## Xenopus laevis glrx3.L, Glutaredoxin-3

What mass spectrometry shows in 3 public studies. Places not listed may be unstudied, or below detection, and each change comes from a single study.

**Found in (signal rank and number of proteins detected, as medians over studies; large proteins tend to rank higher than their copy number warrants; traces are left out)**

• oocytes; no. 230 of 5100 (1 study)
• D11 blastomere; no. 260 of 430 (1 study)
• animal cap blastomeres; no. 490 of 740 (1 study)